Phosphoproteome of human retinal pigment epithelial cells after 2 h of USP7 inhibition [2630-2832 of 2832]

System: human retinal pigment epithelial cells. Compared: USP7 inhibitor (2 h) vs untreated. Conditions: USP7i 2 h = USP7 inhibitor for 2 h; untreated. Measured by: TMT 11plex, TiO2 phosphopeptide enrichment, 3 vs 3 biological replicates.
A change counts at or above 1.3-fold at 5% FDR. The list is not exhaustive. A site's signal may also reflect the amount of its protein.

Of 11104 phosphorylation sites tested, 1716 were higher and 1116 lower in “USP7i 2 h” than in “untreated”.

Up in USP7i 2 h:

| gene | site | accession | name | fold | consistent replicates |
| --- | --- | --- | --- | --- | --- |
| NUP153 | T699 | P49790 | Nuclear pore complex protein Nup153 | 1.3-fold | 3/3 |
| MLPH | S552 | Q9BV36 | Melanophilin | 1.3-fold | 3/3 |
| KCTD12 | T196 | Q96CX2 | BTB/POZ domain-containing protein KCTD12 | 1.3-fold | 3/3 |
| AKAP12 | T1115 | Q02952 | A-kinase anchor protein 12 | 1.3-fold | 3/3 |
| CTNND1 | S857 | O60716 | Catenin delta-1 | 1.3-fold | 3/3 |
| ECE1 | T25 | P42892 | Endothelin-converting enzyme 1 | 1.3-fold | 3/3 |
| ZC2HC1A | S223 | Q96GY0 | Zinc finger C2HC domain-containing protein 1A | 1.3-fold | 3/3 |
| PCM1 | S93 | Q15154 | Pericentriolar material 1 protein | 1.3-fold | 3/3 |
| MN1 | S1007 | Q10571 | Transcriptional activator MN1 | 1.3-fold | 3/3 |
| PLCB3 | S1105 | Q01970 | 1-phosphatidylinositol 4,5-bisphosphate phosphodiesterase beta-3 | 1.3-fold | 3/3 |
| ZC3H14 | S135 | Q6PJT7 | Zinc finger CCCH domain-containing protein 14 | 1.3-fold | 3/3 |
| SF3B2 | S343 | Q13435 | Splicing factor 3B subunit 2 | 1.3-fold | 3/3 |
| ITGB1 | Y783 | P05556 | Integrin beta-1 | 1.3-fold | 3/3 |
| TP53BP2 | T567 | Q13625 | Apoptosis-stimulating of p53 protein 2 | 1.3-fold | 3/3 |
| MTA1 | S639 | Q13330 | Metastasis-associated protein MTA1 | 1.3-fold | 3/3 |
| LMNA | S426 | P02545 | Prelamin-A/C | 1.3-fold | 3/3 |
| DST | S3123 | Q03001 | Dystonin | 1.3-fold | 3/3 |
| TNKS1BP1 | S435 | Q9C0C2 | 182 kDa tankyrase-1-binding protein | 1.3-fold | 3/3 |
| FAU | S79 | P62861 | Ubiquitin-like FUBI-ribosomal protein eS30 fusion protein | 1.3-fold | 3/3 |
| PSMG1 | T18 | O95456 | Proteasome assembly chaperone 1 | 1.3-fold | 3/3 |
| STK25/STK24/STK26 | T168 | O00506 | Serine/threonine-protein kinase 25 | 1.3-fold | 3/3 |
| CAMSAP2 | S1319 | Q08AD1 | Calmodulin-regulated spectrin-associated protein 2 | 1.3-fold | 3/3 |
| SPEN | T1258 | Q96T58 | Msx2-interacting protein | 1.3-fold | 3/3 |
| MAP1B | T744 | P46821 | Microtubule-associated protein 1B | 1.3-fold | 3/3 |
| GLI3 | S445 | P10071 | Transcriptional activator GLI3 | 1.3-fold | 3/3 |
| PDAP1 | S176 | Q13442 | 28 kDa heat- and acid-stable phosphoprotein | 1.3-fold | 3/3 |
| TNS2 | S820 | Q63HR2 | Tensin-2 | 1.3-fold | 3/3 |
| ARHGEF12 | S41 | Q9NZN5 | Rho guanine nucleotide exchange factor 12 | 1.3-fold | 3/3 |
| DPYSL3 | T509 | Q14195 | Dihydropyrimidinase-related protein 3 | 1.3-fold | 3/3 |
| SPECC1L | T865 | Q69YQ0 | Cytospin-A | 1.3-fold | 3/3 |
| TJP1 | S1276 | Q07157 | Tight junction protein 1 | 1.3-fold | 3/3 |
| GIGYF1 | S24 and/or S28 | O75420 | GRB10-interacting GYF protein 1 | 1.3-fold | 3/3 |
| PPFIA1 | S668 | Q13136 | Liprin-alpha-1 | 1.3-fold | 3/3 |
| MYO9A | S1299 | B2RTY4 | Unconventional myosin-IXa | 1.3-fold | 3/3 |
| ABL2 | S820 | P42684 | Tyrosine-protein kinase ABL2 | 1.3-fold | 3/3 |
| SRGAP2/SRGAP2B | S206 | O75044 | SLIT-ROBO Rho GTPase-activating protein 2 | 1.3-fold | 3/3 |
| ACIN1 | S825 | Q9UKV3 | Apoptotic chromatin condensation inducer in the nucleus | 1.3-fold | 3/3 |
| MKI67 | S130 | P46013 | Proliferation marker protein Ki-67 | 1.3-fold | 3/3 |
| ANLN | T341 | Q9NQW6 | Anillin | 1.3-fold | 3/3 |
| TNKS1BP1 | T1282 | Q9C0C2 | 182 kDa tankyrase-1-binding protein | 1.3-fold | 3/3 |
| RPL34 | S12 | P49207 | Large ribosomal subunit protein eL34 | 1.3-fold | 3/3 |
| SGTA | S77 | O43765 | Small glutamine-rich tetratricopeptide repeat-containing protein alpha | 1.3-fold | 3/3 |
| TMEM87A | S475 | Q8NBN3 | Transmembrane protein 87A | 1.3-fold | 3/3 |
| FEN1 | S351 | P39748 | Flap endonuclease 1 | 1.3-fold | 3/3 |
| SQSTM1 | T269 | Q13501 | Sequestosome-1 | 1.3-fold | 3/3 |
| PFKL | T773 | P17858 | ATP-dependent 6-phosphofructokinase, liver type | 1.3-fold | 3/3 |
| TRIP12 | S1078 | Q14669 | E3 ubiquitin-protein ligase TRIP12 | 1.3-fold | 3/3 |
| LIMCH1 | S875 | Q9UPQ0 | LIM and calponin homology domains-containing protein 1 | 1.3-fold | 3/3 |
| SMC3 | S1067 | Q9UQE7 | Structural maintenance of chromosomes protein 3 | 1.3-fold | 3/3 |
| PKP2 | S151 | Q99959 | Plakophilin-2 | 1.3-fold | 3/3 |
| TRIM28 | T498 | Q13263 | Transcription intermediary factor 1-beta | 1.3-fold | 3/3 |
| AHNAK | S4993 | Q09666 | Neuroblast differentiation-associated protein AHNAK | 1.3-fold | 3/3 |
| PARN | S557 | O95453 | Poly(A)-specific ribonuclease PARN | 1.3-fold | 3/3 |
| SAMD1 | S261 | Q6SPF0 | Sterile alpha motif domain-containing protein 1 | 1.3-fold | 3/3 |
| STMN1/STMN2 | S46 | P16949 | Stathmin | 1.3-fold | 3/3 |
| PLEKHA5 | S382 | Q9HAU0 | Pleckstrin homology domain-containing family A member 5 | 1.3-fold | 3/3 |
| AKAP9 | S31 | Q99996 | A-kinase anchor protein 9 | 1.3-fold | 3/3 |
| MACF1 | S161 | O94854 | Microtubule-actin cross-linking factor 1, isoforms 6/7 | 1.3-fold | 3/3 |
| PPP1R13L | S113 | Q8WUF5 | RelA-associated inhibitor | 1.3-fold | 3/3 |
| DMD | S3623 | P11532 | Dystrophin | 1.3-fold | 3/3 |
| DYNC1LI2 | T376 | O43237 | Cytoplasmic dynein 1 light intermediate chain 2 | 1.3-fold | 3/3 |
| NAP1L1 | S10 | P55209 | Nucleosome assembly protein 1-like 1 | 1.3-fold | 3/3 |
| PRRC2A | S808 | P48634 | Protein PRRC2A | 1.3-fold | 3/3 |
| AKAP10 | S52 | O43572 | A-kinase anchor protein 10, mitochondrial | 1.3-fold | 3/3 |
| DNAJC9 | S215 | Q8WXX5 | DnaJ homolog subfamily C member 9 | 1.3-fold | 3/3 |
| LARP1 | S766 | Q6PKG0 | La-related protein 1 | 1.3-fold | 3/3 |
| PIP5K1A | S468 | Q99755 | Phosphatidylinositol 4-phosphate 5-kinase type-1 alpha | 1.3-fold | 3/3 |
| SRSF6 | S84 | Q13247 | Serine/arginine-rich splicing factor 6 | 1.3-fold | 3/3 |
| GIGYF1 | S157 | O75420 | GRB10-interacting GYF protein 1 | 1.3-fold | 3/3 |
| PLEKHM1 | T434 | Q9Y4G2 | Pleckstrin homology domain-containing family M member 1 | 1.3-fold | 3/3 |
| MICAL3 | T684 and/or S687 | Q7RTP6 | [F-actin]-monooxygenase MICAL3 | 1.3-fold | 3/3 |
| ABLIM1 | S540 | O14639 | Actin-binding LIM protein 1 | 1.3-fold | 3/3 |
| RTF1 | Y703 | Q92541 | RNA polymerase-associated protein RTF1 homolog | 1.3-fold | 3/3 |
| TRIP12 | S987 | Q14669 | E3 ubiquitin-protein ligase TRIP12 | 1.3-fold | 3/3 |
| MICALL2 | S649 | Q8IY33 | MICAL-like protein 2 | 1.3-fold | 3/3 |
| DSP | S1708 | P15924 | Desmoplakin | 1.3-fold | 3/3 |
| SNRPD2 | S2 | P62316 | Small nuclear ribonucleoprotein Sm D2 | 1.3-fold | 3/3 |
| CDCA3 | S87 | Q99618 | Cell division cycle-associated protein 3 | 1.3-fold | 3/3 |
| ZC3H4 | S1104 | Q9UPT8 | Zinc finger CCCH domain-containing protein 4 | 1.3-fold | 3/3 |
| SLC12A4 | S51 | Q9UP95 | Solute carrier family 12 member 4 | 1.3-fold | 3/3 |
| MICALL1 | S578 | Q8N3F8 | MICAL-like protein 1 | 1.3-fold | 3/3 |
| RBM7 | S204 | Q9Y580 | RNA-binding protein 7 | 1.3-fold | 3/3 |
| SVIL | S914 | O95425 | Supervillin | 1.3-fold | 3/3 |
| ACLY | S481 | P53396 | ATP-citrate synthase | 1.3-fold | 3/3 |
| ZFP36L1 | S192 | Q07352 | mRNA decay activator protein ZFP36L1 | 1.3-fold | 3/3 |
| HGH1 | T388 | Q9BTY7 | Protein HGH1 homolog | 1.3-fold | 3/3 |
| ATRX | S84 | P46100 | Transcriptional regulator ATRX | 1.3-fold | 3/3 |
| FLNA | S1734 | P21333 | Filamin-A | 1.3-fold | 3/3 |
| CEP170 | S359 | Q5SW79 | Centrosomal protein of 170 kDa | 1.3-fold | 3/3 |
| MTDH | T143 | Q86UE4 | Protein LYRIC | 1.3-fold | 3/3 |
| SAFB2 | S207 | Q14151 | Scaffold attachment factor B2 | 1.3-fold | 3/3 |
| BCLAF1 | S264 | Q9NYF8 | Bcl-2-associated transcription factor 1 | 1.3-fold | 3/3 |
| RBM14 | S244 | Q96PK6 | RNA-binding protein 14 | 1.3-fold | 3/3 |
| CDCA8 | S154 | Q53HL2 | Borealin | 1.3-fold | 3/3 |
| CPSF7 | S60 | Q8N684 | Cleavage and polyadenylation specificity factor subunit 7 | 1.3-fold | 3/3 |
| FAM83G | S760 | A6ND36 | Protein FAM83G | 1.3-fold | 3/3 |
| SDC2 | S187 | P34741 | Syndecan-2 | 1.3-fold | 3/3 |
| LMO7 | S1400 | Q8WWI1 | LIM domain only protein 7 | 1.3-fold | 3/3 |
| PPP1R13L | S110 | Q8WUF5 | RelA-associated inhibitor | 1.3-fold | 3/3 |
| DBN1 | S342 | Q16643 | Drebrin | 1.3-fold | 3/3 |
| USP20 | S333 | Q9Y2K6 | Ubiquitin carboxyl-terminal hydrolase 20 | 1.3-fold | 3/3 |
| HAUS6 | S805 | Q7Z4H7 | HAUS augmin-like complex subunit 6 | 1.3-fold | 3/3 |
| ARHGAP5 | S1218 | Q13017 | Rho GTPase-activating protein 5 | 1.3-fold | 3/3 |
| Q6ZSR9 | S285 | Q6ZSR9 | Uncharacterized protein FLJ45252 | 1.3-fold | 3/3 |
| ULK1 | S623 | O75385 | Serine/threonine-protein kinase ULK1 | 1.3-fold | 3/3 |
| PBXIP1 | S43 | Q96AQ6 | Pre-B-cell leukemia transcription factor-interacting protein 1 | 1.3-fold | 3/3 |
| CLIP4 | S609 | Q8N3C7 | CAP-Gly domain-containing linker protein 4 | 1.3-fold | 3/3 |
| SND1 | S426 | Q7KZF4 | Staphylococcal nuclease domain-containing protein 1 | 1.3-fold | 3/3 |
| POLA1 | S209 | P09884 | DNA polymerase alpha catalytic subunit | 1.3-fold | 3/3 |
| USP15 | S229 | Q9Y4E8 | Ubiquitin carboxyl-terminal hydrolase 15 | 1.3-fold | 3/3 |
| TRAPPC9 | S953 | Q96Q05 | Trafficking protein particle complex subunit 9 | 1.3-fold | 3/3 |
| POLR2C | S124 | P19387 | DNA-directed RNA polymerase II subunit RPB3 | 1.3-fold | 3/3 |
| MAST2 | S74 | Q6P0Q8 | Microtubule-associated serine/threonine-protein kinase 2 | 1.3-fold | 3/3 |
| PFDN2 | S12 | Q9UHV9 | Prefoldin subunit 2 | 1.3-fold | 3/3 |
| TNS3 | S762 | Q68CZ2 | Tensin-3 | 1.3-fold | 3/3 |
| DLGAP5 | S806 | Q15398 | Disks large-associated protein 5 | 1.3-fold | 3/3 |
| DCUN1D5 | S41 | Q9BTE7 | DCN1-like protein 5 | 1.3-fold | 3/3 |
| KIF4A | S801 | O95239 | Chromosome-associated kinesin KIF4A | 1.3-fold | 3/3 |
| COBLL1 | S256 | Q53SF7 | Cordon-bleu protein-like 1 | 1.3-fold | 3/3 |
| PHLDB1 | S443 | Q86UU1 | Pleckstrin homology-like domain family B member 1 | 1.3-fold | 3/3 |
| DOCK7 | S439 | Q96N67 | Dedicator of cytokinesis protein 7 | 1.3-fold | 3/3 |
| BCAR3 | S290 | O75815 | Breast cancer anti-estrogen resistance protein 3 | 1.3-fold | 3/3 |
| AHNAK | S1747 | Q09666 | Neuroblast differentiation-associated protein AHNAK | 1.3-fold | 3/3 |
| TUT7 | S132 | Q5VYS8 | Terminal uridylyltransferase 7 | 1.3-fold | 3/3 |
| ARHGAP35 | S589 | Q9NRY4 | Rho GTPase-activating protein 35 | 1.3-fold | 3/3 |
| MICAL3 | S1310 | Q7RTP6 | [F-actin]-monooxygenase MICAL3 | 1.3-fold | 3/3 |
| DYNC1LI1 | S398 | Q9Y6G9 | Cytoplasmic dynein 1 light intermediate chain 1 | 1.3-fold | 3/3 |
| ATP2B1 | S1155 | P20020 | Plasma membrane calcium-transporting ATPase 1 | 1.3-fold | 3/3 |
| PAK4 | S173 | O96013 | Serine/threonine-protein kinase PAK 4 | 1.3-fold | 3/3 |
| GTF3C1 | S1632 | Q12789 | General transcription factor 3C polypeptide 1 | 1.3-fold | 3/3 |
| ALYREF | S239 | Q86V81 | THO complex subunit 4 | 1.3-fold | 3/3 |
| PLEKHA5 | S933 | Q9HAU0 | Pleckstrin homology domain-containing family A member 5 | 1.3-fold | 3/3 |
| NAV1 | S199 | Q8NEY1 | Neuron navigator 1 | 1.3-fold | 3/3 |
| BYSL | S55 | Q13895 | Bystin | 1.3-fold | 3/3 |
| PNN | S289 | Q9H307 | Pinin | 1.3-fold | 3/3 |
| SMG6 | S332 | Q86US8 | Telomerase-binding protein EST1A | 1.3-fold | 3/3 |
| CIC | S2291 | Q96RK0 | Protein capicua homolog | 1.3-fold | 3/3 |
| RPL19 | S189 | P84098 | Large ribosomal subunit protein eL19 | 1.3-fold | 3/3 |
| STK10 | T952 | O94804 | Serine/threonine-protein kinase 10 | 1.3-fold | 3/3 |
| CEP170 | S122 | Q5SW79 | Centrosomal protein of 170 kDa | 1.3-fold | 3/3 |
| MFAP1 | S94 | P55081 | Microfibrillar-associated protein 1 | 1.3-fold | 3/3 |
| MAP1B | T1788 | P46821 | Microtubule-associated protein 1B | 1.3-fold | 3/3 |
| NUCKS1 | S54 | Q9H1E3 | Nuclear ubiquitous casein and cyclin-dependent kinase substrate 1 | 1.3-fold | 3/3 |
| MED13L | S2083 | Q71F56 | Mediator of RNA polymerase II transcription subunit 13-like | 1.3-fold | 3/3 |
| NUP188 | S1523 | Q5SRE5 | Nucleoporin NUP188 | 1.3-fold | 3/3 |
| SF3B2 | S344 | Q13435 | Splicing factor 3B subunit 2 | 1.3-fold | 3/3 |
| CHD1L | S628 | Q86WJ1 | Chromodomain-helicase-DNA-binding protein 1-like | 1.3-fold | 3/3 |
| AKAP11 | T1100 | Q9UKA4 | A-kinase anchor protein 11 | 1.3-fold | 3/3 |
| SMC3 | S1065 | Q9UQE7 | Structural maintenance of chromosomes protein 3 | 1.3-fold | 3/3 |
| DDX21 | T15 | Q9NR30 | Nucleolar RNA helicase 2 | 1.3-fold | 3/3 |
| MARCKSL1 | T85 | P49006 | MARCKS-related protein | 1.3-fold | 3/3 |
| THOC5 | T328 | Q13769 | THO complex subunit 5 | 1.3-fold | 3/3 |
| EIF4B | S495 | P23588 | Eukaryotic translation initiation factor 4B | 1.3-fold | 3/3 |
| PRKD2 | S710 | Q9BZL6 | Serine/threonine-protein kinase D2 | 1.3-fold | 3/3 |
| CCDC9B | S55 | Q6ZUT6 | Coiled-coil domain-containing protein 9B | 1.3-fold | 3/3 |
| RAB11FIP5 | S283 | Q9BXF6 | Rab11 family-interacting protein 5 | 1.3-fold | 3/3 |
| FNDC3B | S260 | Q53EP0 | Fibronectin type III domain-containing protein 3B | 1.3-fold | 3/3 |
| EFR3A | S694 | Q14156 | Protein EFR3 homolog A | 1.3-fold | 3/3 |
| CDCA5 | S33 | Q96FF9 | Sororin | 1.3-fold | 3/3 |
| CEP170B | S619 | Q9Y4F5 | Centrosomal protein of 170 kDa protein B | 1.3-fold | 3/3 |
| MAP1B | S1258 | P46821 | Microtubule-associated protein 1B | 1.3-fold | 3/3 |
| TNIK | S707 | Q9UKE5 | TRAF2 and NCK-interacting protein kinase | 1.3-fold | 3/3 |
| PRKAA1 | T482 | Q13131 | 5'-AMP-activated protein kinase catalytic subunit alpha-1 | 1.3-fold | 3/3 |
| CTNND1 | S899 | O60716 | Catenin delta-1 | 1.3-fold | 3/3 |
| NHERF2 | S303 | Q15599 | Na(+)/H(+) exchange regulatory cofactor NHE-RF2 | 1.3-fold | 3/3 |
| LCOR | S37 | Q96JN0 | Ligand-dependent corepressor | 1.3-fold | 3/3 |
| CAVIN1 | S167 | Q6NZI2 | Caveolae-associated protein 1 | 1.3-fold | 3/3 |
| PAK2 | S58 | Q13177 | Serine/threonine-protein kinase PAK 2 | 1.3-fold | 3/3 |
| EEF2K | S18 | O00418 | Eukaryotic elongation factor 2 kinase | 1.3-fold | 3/3 |
| TOP1 | S97 | P11387 | DNA topoisomerase 1 | 1.3-fold | 3/3 |
| CIC | S2282 | Q96RK0 | Protein capicua homolog | 1.3-fold | 3/3 |
| CCNYL1 | S342 | Q8N7R7 | Cyclin-Y-like protein 1 | 1.3-fold | 3/3 |
| PARVA | S28 | Q9NVD7 | Alpha-parvin | 1.3-fold | 3/3 |
| UFD1 | S299 | Q92890 | Ubiquitin recognition factor in ER-associated degradation protein 1 | 1.3-fold | 3/3 |
| NCBP3 | S444 | Q53F19 | Nuclear cap-binding protein subunit 3 | 1.3-fold | 3/3 |
| DLC1 | S856 | Q96QB1 | Rho GTPase-activating protein 7 | 1.3-fold | 3/3 |
| CEP170 | T760 | Q5SW79 | Centrosomal protein of 170 kDa | 1.3-fold | 3/3 |
| NHERF2 | S43 | Q15599 | Na(+)/H(+) exchange regulatory cofactor NHE-RF2 | 1.3-fold | 3/3 |
| GTF2I | S210 | P78347 | General transcription factor II-I | 1.3-fold | 3/3 |
| PARG | S133 | Q86W56 | Poly(ADP-ribose) glycohydrolase | 1.3-fold | 3/3 |
| ACIN1 | S365 | Q9UKV3 | Apoptotic chromatin condensation inducer in the nucleus | 1.3-fold | 3/3 |
| KIAA0930 | S289 and/or T293 | Q6ICG6 | Uncharacterized protein KIAA0930 | 1.3-fold | 3/3 |
| CTNNA1/CTNNA2 | T658 | P35221 | Catenin alpha-1 | 1.3-fold | 3/3 |
| NHERF2 | S183 | Q15599 | Na(+)/H(+) exchange regulatory cofactor NHE-RF2 | 1.3-fold | 3/3 |
| BCLAF1 | S315 | Q9NYF8 | Bcl-2-associated transcription factor 1 | 1.3-fold | 3/3 |
| ARHGEF2 | S174 and/or S177 | Q92974 | Rho guanine nucleotide exchange factor 2 | 1.3-fold | 3/3 |
| MAP1B | S2016 | P46821 | Microtubule-associated protein 1B | 1.3-fold | 3/3 |
| GPATCH11 | S141 | Q8N954 | G patch domain-containing protein 11 | 1.3-fold | 3/3 |
| SENP2 | S344 | Q9HC62 | Sentrin-specific protease 2 | 1.3-fold | 3/3 |
| WASHC2A | S909 | Q641Q2 | WASH complex subunit 2A | 1.3-fold | 3/3 |
| TNKS1BP1 | S437 | Q9C0C2 | 182 kDa tankyrase-1-binding protein | 1.3-fold | 3/3 |
| TMEM102 | S246 | Q8N9M5 | Transmembrane protein 102 | 1.3-fold | 3/3 |
| PHLDB2 | T898 | Q86SQ0 | Pleckstrin homology-like domain family B member 2 | 1.3-fold | 3/3 |
| AAK1 | T674 | Q2M2I8 | AP2-associated protein kinase 1 | 1.3-fold | 3/3 |
| STK4/STK3 | T177 | Q13043 | Serine/threonine-protein kinase 4 | 1.3-fold | 3/3 |
| RPS28 | S23 | P62857 | Small ribosomal subunit protein eS28 | 1.3-fold | 3/3 |
| NOLC1 | T597 | Q14978 | Nucleolar and coiled-body phosphoprotein 1 | 1.3-fold | 3/3 |
| UNG | S23 | P13051 | Uracil-DNA glycosylase | 1.3-fold | 3/3 |
| PTPN1 | S50 | P18031 | Tyrosine-protein phosphatase non-receptor type 1 | 1.3-fold | 3/3 |
| CORO7 | S21 | P57737 | Coronin-7 | 1.3-fold | 3/3 |
| RC3H2 | S1119 | Q9HBD1 | Roquin-2 | 1.3-fold | 3/3 |
| DSP | S2821 | P15924 | Desmoplakin | 1.3-fold | 3/3 |
| SAMD1 | S161 | Q6SPF0 | Sterile alpha motif domain-containing protein 1 | 1.3-fold | 3/3 |